## Urine metabolites in germ-free mice mono-colonized with Bacteroides thetaiotaomicron versus germ-free mice

Germ-free adult male Swiss Webster mice were colonized by gavage with a single human gut bacterium, Bacteroides thetaiotaomicron, and kept on standard chow for four weeks alongside germ-free controls. Urine was then profiled against a library of authentic standards. B. thetaiotaomicron is a common saccharolytic gut commensal that can break down tryptophan to indoles, so comparing mono-colonized with germ-free mice shows which urinary compounds depend on this one microbe.

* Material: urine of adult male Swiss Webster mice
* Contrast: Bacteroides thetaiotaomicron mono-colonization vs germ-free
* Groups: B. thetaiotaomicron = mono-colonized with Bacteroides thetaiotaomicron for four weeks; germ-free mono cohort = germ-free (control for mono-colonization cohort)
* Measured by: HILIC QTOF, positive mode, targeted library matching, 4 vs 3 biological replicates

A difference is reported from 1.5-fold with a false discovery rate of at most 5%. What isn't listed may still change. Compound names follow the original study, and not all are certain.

Of 59 compounds tested, 2 were higher and 3 lower in “B. thetaiotaomicron” than in “germ-free mono cohort”.

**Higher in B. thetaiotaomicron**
Metabolite	Fold change
5-Hydroxyindole	98x
2-Aminophenol	1.7x

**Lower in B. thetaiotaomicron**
Compound	Fold change
Thiamine	13x
Raffinose	2.2x
Indoleacetic acid	1.8x

5-Hydroxyindole shows by far the largest rise. This fits bacterial tryptophanase acting on 5-hydroxytryptophan. Thiamine falls, consistent with gut bacteria taking up dietary vitamin B1 before the host can absorb it.